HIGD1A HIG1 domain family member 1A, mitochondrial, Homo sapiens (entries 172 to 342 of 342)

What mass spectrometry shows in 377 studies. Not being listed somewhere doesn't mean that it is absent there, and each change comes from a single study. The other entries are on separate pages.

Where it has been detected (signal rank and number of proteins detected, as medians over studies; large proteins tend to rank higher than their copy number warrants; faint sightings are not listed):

HT-1080 cells — rank 2700 of 4500 (2 studies, 2600 to 2800)
DKFZ-BT66 cells — rank 3100 of 5700 (1 study)
stem cell-derived cardiomyocyte aggregates — rank 2500 of 4000 (1 study)
peripheral blood leukemia cells — rank 3100 of 5600 (2 studies, 2500 to 3700)
bronchoalveolar lavage fluid — rank 2800 of 4600 (1 study)
SK-OV-3 cells — rank 2900 of 4800 (3 studies, 500 to 3300)
JHOC-5 cells — rank 3000 of 5100 (1 study)
A549 cells (Homo sapiens with Human adenovirus C serotype 5) — rank 3200 of 5600 (1 study)
SH-SY5Y cells — rank 3700 of 7300 (4 studies, 3100 to 4200)
BJ-5ta cells — rank 3500 of 6400 (1 study)
KURAMOCHI cells — rank 3200 of 5100 (1 study)
Huh7 cells (Homo sapiens with SARS coronavirus) — rank 3600 of 6500 (1 study)
LNCaP AI cells — rank 3700 of 6700 (1 study)
DKFZ-BT40 cells — rank 3400 of 5600 (1 study)
VCaP cells — rank 3800 of 7100 (1 study)
gastric cancer cell lines — rank 3900 of 7500 (1 study)
A549 cells (Homo sapiens with Influenza A virus) — rank 3200 of 5100 (2 studies, 2600 to 3900)
organotypic epidermis — rank 3700 of 6700 (1 study)
Caco-2 cells (Homo sapiens with Severe acute respiratory syndrome coronavirus 2) — rank 3300 of 5200 (1 study)
hepatic stellate cells — rank 3700 of 6400 (1 study)
SET-2 cells — rank 3600 of 5900 (1 study)
enteroids — rank 3700 of 6300 (1 study)
brain — rank 3300 of 4900 (2 studies, 3100 to 3400)
ES-2 cells — rank 3300 of 4800 (1 study)
kidney tubules — rank 3300 of 5000 (1 study)
white matter — rank 3900 of 6900 (1 study)
HL-60 cells — rank 3600 of 5700 (1 study)
KYSE-270 cells — rank 4400 of 8300 (1 study)
HUVEC-CS cells — rank 3700 of 5900 (1 study)
AML cells — rank 3800 of 6000 (1 study)
TT cells — rank 4500 of 8100 (1 study)
cultured cancer cells — rank 4700 of 8300 (1 study)
synovial fibroblasts — rank 4200 of 6000 (1 study)
U-87 MG cells — rank 4800 of 7900 (2 studies, 4200 to 5500)
LP-1 cells — rank 5000 of 8100 (1 study)
GAMG cells — rank 4900 of 7400 (1 study)
liver sinusoidal endothelial cells — rank 4800 of 6800 (1 study)
trophectoderm-like cells — rank 5500 of 8600 (1 study)
Flp-In 293 cells — rank 5200 of 7700 (1 study)
HMy2.C1R cells — rank 5400 of 7700 (1 study)
NALM-6 cells — rank 5600 of 8100 (1 study)
prostate cancer cells — rank 6200 of 9600 (1 study)
LS180 cells — rank 7100 of 11000 (1 study)

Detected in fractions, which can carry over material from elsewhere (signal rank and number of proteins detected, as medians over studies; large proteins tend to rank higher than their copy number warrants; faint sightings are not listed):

Caco-2 cells, membranes — rank 110 of 2600 (1 study)
HEK293T cells, mitochondria — rank 120 of 2800 (3 studies, 89 to 320)
U2OS cells, mitochondria-enriched membranes — rank 190 of 3900 (1 study)
MDA-MB-231 cells, membranes — rank 200 of 4300 (1 study)
K562 cells, mitochondria insoluble fraction — rank 260 of 2700 (1 study)
iPSC-derived motor neurons, synaptosomes — rank 360 of 3300 (1 study)
U2OS cells, mitochondrial membranes — rank 380 of 3600 (1 study)
K562 cells, mitochondria soluble fraction — rank 320 of 2200 (1 study)
HEK293F cells, microsomes — rank 430 of 3500 (1 study)
HCT116 cells, mitochondria — rank 400 of 2700 (1 study)
HEK293 cells, polysome fractions 11-20 — rank 390 of 2300 (1 study)
HEK293 cells, polysome fractions 9-10 — rank 440 of 2900 (1 study)
IMR-5 cells, plasma membrane — rank 580 of 4500 (1 study)
MDA-MB-231 cells, nucleus — rank 640 of 4600 (1 study)
glioblastoma cells, mitochondria-associated membranes — rank 1000 of 7500 (1 study)
HEK293 cells, mitochondria — rank 690 of 3000 (2 studies, 410 to 960)
rhabdomyosarcoma cells, membranes — rank 860 of 4500 (1 study)
NCI-H358 tumoroids, extracellular matrix extract — rank 650 of 2500 (1 study)
fibroblasts, mitochondria-enriched membranes — rank 720 of 3100 (1 study)
umbilical vein endothelial cells, mitochondria — rank 710 of 2900 (1 study)
pancreatic cancer cell lines, nucleus — rank 740 of 2800 (1 study)
MRC-5 cells, membranes — rank 760 of 2800 (1 study)
PNT2 cells, membranes — rank 790 of 3000 (1 study)
neuroblastoma xenograft, plasma membrane — rank 1000 of 4300 (1 study)
SH-SY5Y cells, plasma membrane — rank 1100 of 4600 (1 study)
Kelly cells, plasma membrane — rank 960 of 3400 (1 study)
angular gyrus, Sarkosyl-soluble fraction — rank 1100 of 4000 (1 study)
HEK293F cells, nucleus — rank 1400 of 5100 (1 study)
NBL-S cells, plasma membrane — rank 1400 of 4800 (1 study)

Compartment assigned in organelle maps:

mitochondrion — HEK293 cells

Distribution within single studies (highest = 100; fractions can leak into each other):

HBMEC/ciB cells plasma membrane 100, HBMEC/ciB cells crude membranes 93, hCMEC/D3 cells plasma membrane 49, hCMEC/D3 cells crude membranes 46
hepatocytes 100, Kupffer cells 24, hepatic stellate cells 7, liver sinusoidal endothelial cells 5
SK-MEL-1 cells 100, G-361 cells 81, SH-4 cells 61, SK-MEL-3 cells 43, down to A375 cells 8
SU.86.86 cells 100, KYSE-270 cells 37, TT cells 35, COR-L24 cells 10
Caco-2 cells membranes 100, PNT2 cells membranes 19, SK-BR-3 cells membranes 9
HuH-6 cells 100, Huh7 cells 89, HepG2 cells 88, HuH-1 cells 85, down to SNU-387 cells 15
Huh-6 cells 100, Huh7 cells 90, HepG2 cells 88, HuH-1 cells 86, down to SNU-387 cells 15
NIH:OVCAR-3 cells 100, IGROV1 cells 69, A2780 cells 54, CaOV3 cells 48, down to ES-2 cells 30
fractions of neural stem cells: whole 100, nucleus 57, cytosol 41
fractions of MDA-MB-231 cells: blebbisomes 100, motile vesicles 98, large extracellular vesicles 27, small extracellular vesicles 1

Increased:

human 22Rv1 prostate cancer cells vs human RWPE-1 benign prostate epithelial cells | 22Rv1 prostate cancer cells vs benign RWPE-1 cells, both in MEM | 2.1x (n=3)
human A375 melanoma cells | A922500 (DGAT1 inhibitor, 72 h) vs untreated | 2.1x (n=3)
human A549 cells | NS1 G184R vs NS1 G184 virus (dsRNA-binding mutant, F103/M106 background) | 1.8x (n=6)
human bone marrow-derived mesenchymal stromal cells expanded in culture | adipogenic differentiation (14 days) vs undifferentiated | quantified only in Adipocytes (n=5)
surgically resected breast tissue from patients with triple-negative breast cancer | triple-negative breast tumor vs matched adjacent non-tumor tissue | 2.2x (n=9)
primary human intrahepatic cholangiocytes grown in culture | 0.3 µM Compound X (18 h) vs DMSO vehicle | 1.7x (n=3)
primary human intrahepatic cholangiocytes grown in culture | 1 µM Compound X (18 h) vs DMSO vehicle | 1.7x (n=3)
differentiated epithelial cells of human colon organoids grown in vitro vs stem cells of human colon organoids grown in vitro | differentiated cells vs stem cells | 1.5x (n=3)
adipocytes differentiated in culture from stromal vascular fraction cells of human subcutaneous adipose tissue | rosiglitazone vs solvent control | 4.9x (n=7)
mitochondria isolated from human HEK293 cells | YME1L siRNA vs control siRNA, in wild type | 2.3x (n=3)
human HEK293T cells | chronic heat stress 39 °C for 1 day vs 37 °C, wild type | 1.7x (n=3)
human HEK293T cells | chronic heat stress 39 °C for 4 days vs 37 °C, wild type | 2.3x (n=3)
3D spheroids of primary human hepatocytes | serum-free substitute vs fetal bovine serum at seeding, 1 week culture | 2.5x (n=4)
human HFF-1 foreskin fibroblasts | HCMV infection (72 h) vs mock, in wild-type cells | 1.8x (n=4)
total lysate of human IMR90 lung fibroblasts | replicative senescent vs proliferative | 1.8x (n=4)
human induced pluripotent stem cells 201B7 vs human dermal fibroblasts HDF1388 in culture | iPSC 201B7 vs parental dermal fibroblasts | 1.8x (n=3)
laser-microdissected inner epidermis (excluding stratum corneum) of human skin biopsies | lesional vs non-lesional skin of psoriasis patients | 1.8x (n=8)
laser-microdissected inner epidermis (excluding stratum corneum) of human skin biopsies | lesional psoriasis skin vs healthy control skin | 1.8x (n=8)
human jejunal enteroids derived from adult stem cells | apical-out suspension culture vs Matrigel culture, both in differentiation medium for 6 days | 5.2x (n=4)
fresh-frozen tumour tissue from patients with liver or bile duct cancers | hepatocellular carcinoma vs intrahepatic cholangiocarcinoma on normal liver | 2.9x (n=6)
human LNCaP prostate cancer cells vs human RWPE-1 benign prostate epithelial cells | LNCaP prostate cancer cells vs benign RWPE-1 cells, both in MEM | 2.1x (n=3)
human MCF7 breast cancer cells | tamoxifen-resistant (TAMR) vs parental, both serum-starved and unstimulated | 2x (n=3)
human MCF7 breast cancer cells | long-term estrogen deprivation vs parental regular medium | 1.7x (n=3)
human PANC-1 pancreatic cancer cells | PRLX-93936 (500 nM, 10 h) vs DMSO | 1.5x (n=3)
pancreatic cells differentiated in vitro from human embryonic stem cell line HUES8 | day 59 duct-like organoids vs day 13 pancreatic progenitors | 2.2x (n=3)
human PC3 prostate cancer cells vs human RWPE-1 benign prostate epithelial cells | PC3 prostate cancer cells vs benign RWPE-1 cells, both in MEM | 1.9x (n=3)
human PC3 prostate cancer cells | 10 µM KBU2046 (72 h) vs DMSO vehicle | 2.5x (n=3)
patient-derived organoids from metastatic prostate cancer (line B110L) | olaparib plus abiraterone vs olaparib alone (24 h) | 3.9x (n=2)
human RPE1 cells arrested in G1 with palbociclib | enlarged cells vs contact-inhibited cells, both in palbociclib for 6 days | 1.4x (n=3)
human U-2 OS osteosarcoma cells | 32 °C vs 37 °C in non-silencing control cells | 1.5x (n=4)
human U-2 OS osteosarcoma cells | IFN-γ (24 h) vs untreated control at 24 h | 2.2x (n=3)
human UM-Chor1 chordoma cells expressing Cas9 | TBXT-inhibiting DARPin D4 vs control DARPin E3_5, both with non-targeting sgRNA | 1.6x (n=3)
human UM-Chor1 chordoma cells expressing Cas9 | TBXT-inhibiting DARPin D4 vs control DARPin E3_5, both with IGFBP3 knockout | 1.5x (n=3)

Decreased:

human cerebral organoids derived from stem cells | day 70 vs day 0 of differentiation | 1.6x (n=4)
human cerebral organoids derived from stem cells | day 120 vs day 0 of differentiation | 1.5x (n=4)
colorectal adenocarcinoma tissue of colorectal cancer patients vs colonic mucosa of colorectal cancer patients | colorectal adenocarcinoma vs matched benign colonic mucosa | 2.2x (n=15)
esophageal biopsies from people | active eosinophilic esophagitis vs controls without active disease | 1.5x (n=15)
human HAP1 wild-type cells | IFNγ vs untreated | 3.3x (n=3)
human HEK293T cells | ATP5PD knockout vs wild type | 1.5x (n=3)
immature hepatocytes (day 16 of differentiation) derived from human embryonic stem cells | HNF4A DNA-binding domain deletion vs wild type, at day 16 | 2.2x (n=4)
human Huh7 hepatoma cells | 10 mM FAC vs untreated | 1.6x (n=4)
human Huh7.5 hepatoma cells transduced with lentivirus | Zika virus infection vs mock, in empty-vector control cells | 2.9x (n=4)
human Huh7.5 hepatoma cells transduced with lentivirus | dengue virus 2 infection vs mock, in empty-vector control cells | 2x (n=5)
human KOLF2.1J iPSCs differentiated into neurons in culture | day 28 of neuronal differentiation vs undifferentiated iPSCs | 2.2x (n=5)
formalin-fixed paraffin-embedded liver tissue from patients with hepatocellular carcinoma | lymphocyte-rich hepatocellular carcinoma vs adjacent normal tissue | 2.4x (n=13)
human MOLM-14 acute myeloid leukemia cells | 100 nM crenolanib vs DMSO control | 1.5x (n=3)
human NCI-H660 cells | compound T (48 h) vs DMSO | 2.1x (n=3)
human RWPE-1 benign prostate epithelial cells | KSFM vs MEM culture medium in RWPE-1 cells | 2.2x (n=3)
in vitro differentiated human SGBS adipocytes | 10 µM TBBPA vs DMSO (8 days) | 2.5x (n=4)
in vitro differentiated human SGBS adipocytes | 10 µM TCBPA vs DMSO (8 days) | 2.8x (n=4)
in vitro differentiated human SGBS adipocytes | 10 µM TCBPS vs DMSO (8 days) | 2.2x (n=4)
human SUM159 breast cancer cells | MZ1-resistant vs parental | 5.6x (n=4)
human SW620 colorectal adenocarcinoma cells vs human SW480 colorectal adenocarcinoma cells | SW620 vs SW480 cells | 1.4x (n=3)

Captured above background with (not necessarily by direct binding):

surface-biotinylated proteins from immortalized human astrocyte cell line | biotin-labelled surface pull-down vs no-biotin control | quantified only in Astro biotin (n=3)
anti-FLAG pull-downs from human BT-12 atypical teratoid rhabdoid tumor cells | 3xFLAG-AMBRA1 pull-down vs 3xFLAG alone | 2.2x (n=5)
anti-FLAG pull-downs from human CHLA-06 atypical teratoid rhabdoid tumor cells | 3xFLAG-AMBRA1 pull-down vs 3xFLAG alone | 2.4x (n=5)
anti-FLAG pull-downs from human cells expressing FLAG-tagged constructs | RP11-433J24.5 microprotein pull-down vs FLAG control | 2.1x (n=3)
anti-FLAG pull-downs from human cultured cells | TMEM126A-Flag pull-down vs wild-type control, digitonin | 4.5x (n=3)
BioID streptavidin pull-downs of BirA*-GR from human Flp-In T-REx 293 cells vs streptavidin pull-downs of BirA* control from human Flp-In T-REx 293 cells | BirA*-GR pull-down vs BirA* alone, both vehicle-treated | 5.2x (n=2)
anti-FLAG pull-downs from human HaCaT keratinocytes expressing FLAG-tagged dengue virus envelope protein | wild-type envelope pull-down vs control pull-down | 12x (n=3)
anti-FLAG pull-downs from human HaCaT keratinocytes expressing FLAG-tagged dengue virus envelope protein | E273T envelope pull-down vs control pull-down | 17x (n=3)
anti-FLAG pull-downs of mitochondria from human HEK293 Flp-In T-REx cells | FLAG-TOM20 pull-down vs control pull-down | 2.6x (n=4)
Halo-tag affinity purifications from transiently transfected human 293T cells | Halo-SAP25 1-200 pull-down vs Halo alone | quantified only in SAP25 1-200 (n=2)
Halo-tag affinity purifications from transiently transfected human 293T cells | Halo-SAP25 del110-119 pull-down vs Halo alone | quantified only in SAP25 del110-119 (n=3)
Halo-tag affinity purifications from transiently transfected human 293T cells | Halo-SAP25 del21-40 pull-down vs Halo alone | quantified only in SAP25 del21-40 (n=3)
anti-FLAG pull-downs from mitochondria of human HEK293T Flp-In T-REx cells | GTPBP5::FLAG pull-down vs control HEK293T FLAG pull-down | quantified only in GTPBP5::FLAG bait (n=2)
anti-FLAG pull-downs from human Huh7 cells | ATG7(2) pull-down vs empty vector pull-down | 3.1x (n=3)
anti-FLAG pull-downs from human Huh7 cells | ATG7(2) pull-down vs uninduced control pull-down | 3x (n=3)
anti-FLAG pull-downs from human Huh7 cells expressing FLAG-tagged dengue virus envelope protein | wild-type envelope pull-down vs control pull-down | 36x (n=3)
anti-FLAG pull-downs from human Huh7 cells expressing FLAG-tagged dengue virus envelope protein | E273T envelope pull-down vs control pull-down | 28x (n=3)
streptavidin pull-downs of biotinylated proteins from human MCF-10A breast epithelial cells stably expressing BioID fusions | NEK5-BioID pull-down vs empty-vector BioID | quantified only in NEK5-BioID (n=3)
anti-GFP pull-downs from human U2OS cells | GFP-VPS4a pull-down vs GFP control pull-down | quantified only in VPS4a bait (n=3)

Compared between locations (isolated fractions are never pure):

Homo sapiens plasma membrane | HBMEC/ciB vs hCMEC/D3 plasma membrane | 1.7x higher (n=3)
Homo sapiens HEK293F cells | nuclear fraction vs cytoplasmic fraction | 3.9x higher (n=4)
Homo sapiens | hepatic stellate cells vs hepatocytes | 11x lower (n=3)
Homo sapiens | HepG2 cells vs PH5CH hepatocytes | 3.8x higher (n=3)
Homo sapiens | HUVECs vs iPSCs | 1.7x higher (n=3)
Homo sapiens | KURAMOCHI vs NIHOVCAR3 cells | 2.8x lower (n=6)
Homo sapiens | liver sinusoidal endothelial cells vs hepatocytes | 21x lower (n=3)
extracellular vesicles from human MDA-MB-231 breast cancer cells | MoVes vs small EVs | 210x higher (n=3)
human neural stem cells | nucleus vs whole cell input | 1.8x lower (n=4)
Homo sapiens | SCC-25 cells vs HSC-6 cells | 3.4x lower (n=3)

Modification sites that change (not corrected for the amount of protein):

S8 phosphorylation (Q9Y241): human OVCAR5 ovarian cancer cells | cisplatin for 24 h vs untreated, V5-CT45 cells | 1.8x lower (n=4)
S8 phosphorylation (Q9Y241): human RPE1 epithelial cells | DYRK1B-SFB overexpression (doxycycline, 36 h) vs DYRK1B control line | 1.3x higher (n=2)
S8 phosphorylation (Q9Y241): human RPE-1 retinal pigment epithelial cells | DYRK1A(WT)-SFB overexpression vs parental | 1.8x higher (n=4)
S8 phosphorylation (Q9Y241): human RPE-1 retinal pigment epithelial cells | kinase-dead DYRK1A(K188R)-SFB vs wild-type DYRK1A-SFB overexpression | 1.7x lower (n=4)
S8 phosphorylation (Q9Y241): human skin-derived mast cells cultured from skin | SCF (8 min) vs untreated | 3x lower (n=3)
S8 phosphorylation (Q9Y241): human skin-derived mast cells cultured from foreskin tissue | SCF (8 min) vs untreated | 3x lower (n=3)